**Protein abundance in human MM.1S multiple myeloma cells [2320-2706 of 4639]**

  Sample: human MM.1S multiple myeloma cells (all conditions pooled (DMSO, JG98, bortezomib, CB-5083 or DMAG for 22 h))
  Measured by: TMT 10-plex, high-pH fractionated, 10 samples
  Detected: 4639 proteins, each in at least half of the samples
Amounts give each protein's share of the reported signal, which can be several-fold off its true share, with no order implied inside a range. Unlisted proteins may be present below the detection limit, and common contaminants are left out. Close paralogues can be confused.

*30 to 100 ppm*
gene	name
ABCD3	ATP-binding cassette sub-family D member 3
ABHD11	sn-1-specific diacylglycerol lipase ABHD11
ABRACL	Costars family protein ABRACL
ACAT2	Acetyl-CoA acetyltransferase, cytosolic
ACP6	Lysophosphatidic acid phosphatase type 6
ACSL5	Long-chain-fatty-acid--CoA ligase 5
ACTR1B	Beta-centractin
ACY1	Aminoacylase-1
ADO	2-aminoethanethiol dioxygenase
ADSS2	Adenylosuccinate synthetase isozyme 2
AGMAT	Guanidino acid hydrolase, mitochondrial
AGTPBP1	Cytosolic carboxypeptidase 1
AHCTF1	Protein ELYS
AHCYL1	S-adenosylhomocysteine hydrolase-like protein 1
AIDA	Axin interactor, dorsalization-associated protein
AKAP8L	A-kinase anchor protein 8-like
AKR7A2	Aflatoxin B1 aldehyde reductase member 2
ALDH3A2	Aldehyde dehydrogenase family 3 member A2
ALDH4A1	Delta-1-pyrroline-5-carboxylate dehydrogenase, mitochondrial
APOBEC3C	DNA dC->dU-editing enzyme APOBEC-3C
ARAF	Serine/threonine-protein kinase A-Raf
ARFGAP3	ADP-ribosylation factor GTPase-activating protein 3
ARHGAP18	Rho GTPase-activating protein 18
ARID3B	AT-rich interactive domain-containing protein 3B
ARID4B	AT-rich interactive domain-containing protein 4B
ARIH1	E3 ubiquitin-protein ligase ARIH1
ARMC6	Armadillo repeat-containing protein 6
ASCC3	Activating signal cointegrator 1 complex subunit 3
ASPSCR1	Tether containing UBX domain for GLUT4
ATP2B4	Plasma membrane calcium-transporting ATPase 4
ATRX	Transcriptional regulator ATRX
BABAM1	BRISC and BRCA1-A complex member 1
BAG2	BAG family molecular chaperone regulator 2
BCAP29	B-cell receptor-associated protein 29
BCCIP	BRCA2 and CDKN1A-interacting protein
BCR	Breakpoint cluster region protein
BDH2	Dehydrogenase/reductase SDR family member 6
BHLHA15	Class A basic helix-loop-helix protein 15
BLVRB	Flavin reductase (NADPH)
BOD1L1	Biorientation of chromosomes in cell division protein 1-like 1
BRD4	Bromodomain-containing protein 4
BRIX1	Ribosome biogenesis protein BRX1 homolog
BTF3L4	Transcription factor BTF3 homolog 4
BUD23	18S rRNA (guanine-N(7))-methyltransferase
BYSL	Bystin
CAB39	Calcium-binding protein 39
CAMK1D	Calcium/calmodulin-dependent protein kinase type 1D
CAMK2D	Calcium/calmodulin-dependent protein kinase type II subunit delta
CASP7	Caspase-7
CCDC12	Coiled-coil domain-containing protein 12
CCDC127	Coiled-coil domain-containing protein 127
CCDC59	Thyroid transcription factor 1-associated protein 26
CCDC6	Coiled-coil domain-containing protein 6
CCS	Copper chaperone for superoxide dismutase
CDC27	Cell division cycle protein 27 homolog
CELF1	CUGBP Elav-like family member 1
CENPE	Centromere-associated protein E
CHAF1A	Chromatin assembly factor 1 subunit A
CHD2	Chromodomain-helicase-DNA-binding protein 2
CIAO1	Probable cytosolic iron-sulfur protein assembly protein CIAO1
CIB1	Calcium and integrin-binding protein 1
CLASP2	CLIP-associating protein 2
CMAS	N-acylneuraminate cytidylyltransferase
CNOT9	CCR4-NOT transcription complex subunit 9
COA4	Cytochrome c oxidase assembly factor 4 homolog, mitochondrial
COG2	Conserved oligomeric Golgi complex subunit 2
COG5	Conserved oligomeric Golgi complex subunit 5
COG8	Conserved oligomeric Golgi complex subunit 8
COPS6	COP9 signalosome complex subunit 6
CRLF3	Cytokine receptor-like factor 3
CRYZ	Quinone oxidoreductase
CSNK2A1/CSNK2A3	Casein kinase II subunit alpha
CTNNA1	Catenin alpha-1
CUTA	Protein CutA
CUX1	Homeobox protein cut-like 1
CYB5A	Cytochrome b5
CYTH1	Cytohesin-1
DDA1	DET1- and DDB1-associated protein 1
DDAH1	N(G),N(G)-dimethylarginine dimethylaminohydrolase 1
DHCR7	7-dehydrocholesterol reductase
DHX37	Probable ATP-dependent RNA helicase DHX37
DIMT1	Dimethyladenosine transferase
DMAC2	Distal membrane-arm assembly complex protein 2
DNAJB2	DnaJ homolog subfamily B member 2
DOCK4	Dedicator of cytokinesis protein 4
DPCD	Protein DPCD
DPF2	Zinc finger protein ubi-d4
DPP9	Dipeptidyl peptidase 9
DR1	Protein Dr1
DUSP23	Dual specificity protein phosphatase 23
DYNC1LI1	Cytoplasmic dynein 1 light intermediate chain 1
DYRK1A	Dual specificity tyrosine-phosphorylation-regulated kinase 1A
EHHADH	Peroxisomal bifunctional enzyme
EIF1AD	Probable RNA-binding protein EIF1AD
EIF2B5	Translation initiation factor eIF2B subunit epsilon
EIF2D	Eukaryotic translation initiation factor 2D
EIF3M	Eukaryotic translation initiation factor 3 subunit M
ELP1	Elongator complex protein 1
EPS15	Epidermal growth factor receptor substrate 15
EPS15L1	Epidermal growth factor receptor substrate 15-like 1
ERI1	3'-5' exoribonuclease 1
EXOC4	Exocyst complex component 4
FAHD1	Oxaloacetate tautomerase FAHD1, mitochondrial
FAM210A	Protein FAM210A
FHIT	Bis(5'-adenosyl)-triphosphatase
GABARAP	Gamma-aminobutyric acid receptor-associated protein
GAPVD1	GTPase-activating protein and VPS9 domain-containing protein 1
GFUS	GDP-L-fucose synthase
GGH	Gamma-glutamyl hydrolase
GHDC	GH3 domain-containing protein
GINS4	DNA replication complex GINS protein SLD5
GK3/GK	Glycerol kinase 3
GLCCI1	Glucocorticoid-induced transcript 1 protein
GMFB	Glia maturation factor beta
GNA13	Guanine nucleotide-binding protein subunit alpha-13
GNAI3	Guanine nucleotide-binding protein G(i) subunit alpha-3
GNE	Bifunctional UDP-N-acetylglucosamine 2-epimerase/N-acetylmannosamine kinase
GNG7	Guanine nucleotide-binding protein G(I)/G(S)/G(O) subunit gamma-7
GNPAT	Dihydroxyacetone phosphate acyltransferase
GOLIM4	Golgi integral membrane protein 4
GPD1L	Glycerol-3-phosphate dehydrogenase 1-like protein
GPHN	Gephyrin
GPRIN3	G protein-regulated inducer of neurite outgrowth 3
GPX1	Glutathione peroxidase 1
GSK3B	Glycogen synthase kinase-3 beta
GSTA5	Glutathione S-transferase A5
GTF2E1	General transcription factor IIE subunit 1
GTF2E2	Transcription initiation factor IIE subunit beta
GTF3C3	General transcription factor 3C polypeptide 3
GTF3C4	General transcription factor 3C polypeptide 4
GTPBP10	GTP-binding protein 10
HDAC1	Histone deacetylase 1
HDDC3	Guanosine-3',5'-bis(diphosphate) 3'-pyrophosphohydrolase MESH1
HDHD2	Haloacid dehalogenase-like hydrolase domain-containing protein 2
HERC2	E3 ubiquitin-protein ligase HERC2
HGH1	Protein HGH1 homolog
HS2ST1	Heparan sulfate 2-O-sulfotransferase 1
HSF1	Heat shock factor protein 1
HTATIP2	Protein HTATIP2
IGF2BP2	Insulin-like growth factor 2 mRNA-binding protein 2
IKZF1	DNA-binding protein Ikaros
ILVBL	2-hydroxyacyl-CoA lyase 2
IMP4	U3 small nucleolar ribonucleoprotein protein IMP4
IMPA1	Inositol monophosphatase 1
INPP5D	Phosphatidylinositol 3,4,5-trisphosphate 5-phosphatase 1
INTS1	Integrator complex subunit 1
ISCA1	Iron-sulfur cluster assembly 1 homolog, mitochondrial
ISG20	Interferon-stimulated gene 20 kDa protein
ISG20L2	Interferon-stimulated 20 kDa exonuclease-like 2
ITGA4	Integrin alpha-4
ITGB5	Integrin beta-5
ITPA	Inosine triphosphate pyrophosphatase
ITPR2	Inositol 1,4,5-trisphosphate-gated calcium channel ITPR2
ITPR3	Inositol 1,4,5-trisphosphate-gated calcium channel ITPR3
KANK1	KN motif and ankyrin repeat domain-containing protein 1
KCTD12	BTB/POZ domain-containing protein KCTD12
KHDRBS3	KH domain-containing, RNA-binding, signal transduction-associated protein 3
KIF13B	Kinesin-like protein KIF13B
KIF15	Kinesin-like protein KIF15
KIF22	Kinesin-like protein KIF22
KIF23	Kinesin-like protein KIF23
KIF2A	Kinesin-like protein KIF2A
KIFBP	KIF-binding protein
KMT2B	Histone-lysine N-methyltransferase 2B
LACTB2	Endoribonuclease LACTB2
LAMTOR2	Ragulator complex protein LAMTOR2
LARP7	La-related protein 7
LEMD2	LEM domain-containing protein 2
LEMD3	Inner nuclear membrane protein Man1
LIME1	Lck-interacting transmembrane adapter 1
LNPK	Endoplasmic reticulum junction formation protein lunapark
LRWD1	Leucine-rich repeat and WD repeat-containing protein 1
LSM1	U6 snRNA-associated Sm-like protein LSm1
LSM5	U6 snRNA-associated Sm-like protein LSm5
LSM8	U6 snRNA-associated Sm-like protein LSm8
LY9	T-lymphocyte surface antigen Ly-9
LYN	Tyrosine-protein kinase Lyn
LZIC	Protein LZIC
MAP2K4	Dual specificity mitogen-activated protein kinase kinase 4
MCEE	Methylmalonyl-CoA epimerase, mitochondrial
MECP2	Methyl-CpG-binding protein 2
MEMO1	Protein MEMO1
METTL13	eEF1A lysine and N-terminal methyltransferase
MGAT1	Alpha-1,3-mannosyl-glycoprotein 2-beta-N-acetylglucosaminyltransferase
MGST3	Glutathione S-transferase 3, mitochondrial
MORF4L2	Mortality factor 4-like protein 2
MOV10	Helicase MOV-10
MPHOSPH6	M-phase phosphoprotein 6
MPV17	Mitochondrial inner membrane protein Mpv17
MRM3	rRNA methyltransferase 3, mitochondrial
MRPL13	Large ribosomal subunit protein uL13m
MRPL16	Large ribosomal subunit protein uL16m
MRPL27	Large ribosomal subunit protein bL27m
MRPL4	Large ribosomal subunit protein uL4m
MRPL54	Large ribosomal subunit protein mL54
MRPL57	Large ribosomal subunit protein mL63
MRPS11	Small ribosomal subunit protein uS11m
MRPS18B	Small ribosomal subunit protein mS40
MRPS25	Small ribosomal subunit protein mS25
MRPS28	Small ribosomal subunit protein bS1m
MRPS30	Large ribosomal subunit protein mL65
MYEF2	Myelin expression factor 2
NACC1	Nucleus accumbens-associated protein 1
NADK2	NAD kinase 2, mitochondrial
NAGLU	Alpha-N-acetylglucosaminidase
NBAS	NBAS subunit of NRZ tethering complex
NCAPH2	Condensin-2 complex subunit H2
NCBP3	Nuclear cap-binding protein subunit 3
NCK1	SH2/SH3 adapter protein NCK1
NCLN	BOS complex subunit NCLN
NCSTN	Nicastrin
NDC1	Nucleoporin NDC1
NDRG1	Protein NDRG1
NDUFA2	NADH dehydrogenase [ubiquinone] 1 alpha subcomplex subunit 2
NDUFA9	NADH dehydrogenase [ubiquinone] 1 alpha subcomplex subunit 9, mitochondrial
NDUFB9	NADH dehydrogenase [ubiquinone] 1 beta subcomplex subunit 9
NEK7	Serine/threonine-protein kinase Nek7
NIF3L1	NIF3-like protein 1
NMD3	60S ribosomal export protein NMD3
NME3	Nucleoside diphosphate kinase 3
NOA1	Nitric oxide-associated protein 1
NOB1	RNA-binding protein NOB1
NRAS	GTPase NRas
NRF1	Nuclear respiratory factor 1
NSL1	Kinetochore-associated protein NSL1 homolog
NTMT1	N-terminal Xaa-Pro-Lys N-methyltransferase 1
NUDCD2	NudC domain-containing protein 2
NUDT5	ADP-sugar pyrophosphatase
NUP85	Nuclear pore complex protein Nup85
NVL	Nuclear valosin-containing protein-like
OCIAD2	OCIA domain-containing protein 2
ODR4	Protein odr-4 homolog
PAAF1	Proteasomal ATPase-associated factor 1
PACS1	Phosphofurin acidic cluster sorting protein 1
PAIP2	Polyadenylate-binding protein-interacting protein 2
PALLD	Palladin
PARVB/PARVA	Beta-parvin
PAWR	PRKC apoptosis WT1 regulator protein
PAXBP1	PAX3- and PAX7-binding protein 1
PCNT	Pericentrin
PCYOX1	Prenylcysteine oxidase 1
PCYOX1L	Prenylcysteine oxidase 1-like
PDCD2L	Programmed cell death protein 2-like
PEX14	Peroxisomal membrane protein PEX14
PGLS	6-phosphogluconolactonase
PGP	Glycerol-3-phosphate phosphatase
PHF5A	PHD finger-like domain-containing protein 5A
PHKB	Phosphorylase b kinase regulatory subunit beta
PIK3C3	Phosphatidylinositol 3-kinase catalytic subunit type 3
PITPNA	Phosphatidylinositol transfer protein alpha isoform
PLEKHO2	Pleckstrin homology domain-containing family O member 2
POLE3	DNA polymerase epsilon subunit 3
POLR1F	DNA-directed RNA polymerase I subunit RPA43
POLR3B	DNA-directed RNA polymerase III subunit RPC2
POM121/POM121C	Nuclear envelope pore membrane protein POM 121
PPCS	Phosphopantothenate--cysteine ligase
PPIP5K2	Inositol hexakisphosphate and diphosphoinositol-pentakisphosphate kinase 2
PPM1B	Protein phosphatase 1B
PPME1	Protein phosphatase methylesterase 1
PPP1CB	Serine/threonine-protein phosphatase PP1-beta catalytic subunit
PPP4R3A	Serine/threonine-protein phosphatase 4 regulatory subunit 3A
PRC1	Protein regulator of cytokinesis 1
PRCC	Proline-rich protein PRCC
PRKD2	Serine/threonine-protein kinase D2
PRPF38A	Pre-mRNA-splicing factor 38A
PRPSAP1	Phosphoribosyl pyrophosphate synthase-associated protein 1
PSMD5	26S proteasome non-ATPase regulatory subunit 5
PSMD9	26S proteasome non-ATPase regulatory subunit 9
PSMG1	Proteasome assembly chaperone 1
PTBP3	Polypyrimidine tract-binding protein 3
PTDSS1	Phosphatidylserine synthase 1
PTPN2	Tyrosine-protein phosphatase non-receptor type 2
PTPN23	Tyrosine-protein phosphatase non-receptor type 23
PUDP	Pseudouridine-5'-phosphatase
QDPR	Dihydropteridine reductase
RAB5A	Ras-related protein Rab-5A
RAB5B	Ras-related protein Rab-5B
RABEP1	Rab GTPase-binding effector protein 1
RABL3	Rab-like protein 3
RACGAP1	Rac GTPase-activating protein 1
RBBP5	Retinoblastoma-binding protein 5
RBM17	Splicing factor 45
RBM42	RNA-binding protein 42
RBM5	RNA-binding protein 5
RDH13	Retinol dehydrogenase 13
RDH14	Retinol dehydrogenase 14
RING1	E3 ubiquitin-protein ligase RING1
RNASEH2C	Ribonuclease H2 subunit C
RNGTT	mRNA-capping enzyme
ROCK2	Rho-associated protein kinase 2
RPL39P5/RPL39	Putative ribosomal protein eL39-like 5
RPP38	Ribonuclease P protein subunit p38
RPRD1A	Regulation of nuclear pre-mRNA domain-containing protein 1A
RRP36	Ribosomal RNA processing protein 36 homolog
RSF1	Remodeling and spacing factor 1
RSL24D1	Probable ribosome biogenesis protein RLP24
SAR1B	Small COPII coat GTPase SAR1B
SASH3	SAM and SH3 domain-containing protein 3
SBF1	Myotubularin-related protein 5
SCAF4	SR-related and CTD-associated factor 4
SCAMP2	Secretory carrier-associated membrane protein 2
SCLY	Selenocysteine lyase
SCPEP1	Retinoid-inducible serine carboxypeptidase
SELENOS	Selenoprotein S
SEMA4D	Semaphorin-4D
SENP3	Sentrin-specific protease 3
SERPINH1	Serpin H1
SF3B4	Splicing factor 3B subunit 4
SHCBP1	SHC SH2 domain-binding protein 1
SHMT1	Serine hydroxymethyltransferase, cytosolic
SKA3	Spindle and kinetochore-associated protein 3
SLC16A1	Monocarboxylate transporter 1
SLC25A12	Electrogenic aspartate/glutamate antiporter SLC25A12, mitochondrial
SLC25A24	Mitochondrial adenyl nucleotide antiporter SLC25A24
SLC27A2	Long-chain fatty acid transport protein 2
SLC30A1	Proton-coupled zinc antiporter SLC30A1
SLMAP	Sarcolemmal membrane-associated protein
SMAD4	Mothers against decapentaplegic homolog 4
SNRPE	Small nuclear ribonucleoprotein E
SNRPF	Small nuclear ribonucleoprotein F
SNRPG/SNRPGP15	Small nuclear ribonucleoprotein G
SNX12	Sorting nexin-12
SNX17	Sorting nexin-17
SPAG7	Sperm-associated antigen 7
SPC24	Kinetochore protein Spc24
SPTY2D1	Protein SPT2 homolog
SRPK2	SRSF protein kinase 2
SSR3	Translocon-associated protein subunit gamma
ST14	Suppressor of tumorigenicity 14 protein
STAG2	Cohesin subunit SA-2
STARD5	StAR-related lipid transfer protein 5
STEEP1	STING ER exit protein
STK39	STE20/SPS1-related proline-alanine-rich protein kinase
STX7	Syntaxin-7
SUGP2	SURP and G-patch domain-containing protein 2
SUGT1	Protein SGT1 homolog
SUMO3	Small ubiquitin-related modifier 3
SUZ12	Polycomb protein SUZ12
SYNRG	Synergin gamma
SYVN1	E3 ubiquitin-protein ligase synoviolin
TATDN1	Deoxyribonuclease TATDN1
TBC1D15	TBC1 domain family member 15
TCF25	Ribosome quality control complex subunit TCF25
TFIP11	Tuftelin-interacting protein 11
TGOLN2	Trans-Golgi network integral membrane protein 2
TIMM23/TIMM23B	Mitochondrial import inner membrane translocase subunit Tim23
TJP2	Tight junction protein 2
TLE3	Transducin-like enhancer protein 3
TLK2	Serine/threonine-protein kinase tousled-like 2
TMSB15B/TMSB15A	Thymosin beta-15B
TMX3	Protein disulfide-isomerase TMX3
TNKS1BP1	182 kDa tankyrase-1-binding protein
TOLLIP	Toll-interacting protein
TOMM20	Mitochondrial import receptor subunit TOM20 homolog
TONSL	Tonsoku-like protein
TRAPPC3	Trafficking protein particle complex subunit 3
TRMU	Mitochondrial tRNA-specific 2-thiouridylase 1
TSC22D4	TSC22 domain family protein 4
TUBB1	Tubulin beta-1 chain
TUBGCP3	Gamma-tubulin complex component 3
TXNDC9	Thioredoxin domain-containing protein 9
UBE2G1	Ubiquitin-conjugating enzyme E2 G1
UBE2G2	Ubiquitin-conjugating enzyme E2 G2
UBE2R2	Ubiquitin-conjugating enzyme E2 R2
UBL4A	Ubiquitin-like protein 4A
UGT2B15/UGT2B17	UDP-glucuronosyltransferase 2B15
UIMC1	BRCA1-A complex subunit RAP80
URB1	Nucleolar pre-ribosomal-associated protein 1
USE1	Vesicle transport protein USE1
USP16	Ubiquitin carboxyl-terminal hydrolase 16
UTP3	Something about silencing protein 10
VPS51	Vacuolar protein sorting-associated protein 51 homolog
VPS53	Vacuolar protein sorting-associated protein 53 homolog
VRK1	Serine/threonine-protein kinase VRK1
WDHD1	WD repeat and HMG-box DNA-binding protein 1
WDR12	Ribosome biogenesis protein WDR12
WDR18	WD repeat-containing protein 18
WDR26	WD repeat-containing protein 26
WDR36	WD repeat-containing protein 36
WDR4	tRNA (guanine-N(7)-)-methyltransferase non-catalytic subunit WDR4
WDR55	WD repeat-containing protein 55
WFS1	Wolframin
ZBTB11	Zinc finger and BTB domain-containing protein 11
ZC3H7B	Zinc finger CCCH domain-containing protein 7B
ZFAND6	AN1-type zinc finger protein 6
ZNF706	Zinc finger protein 706
ZNF830	Zinc finger protein 830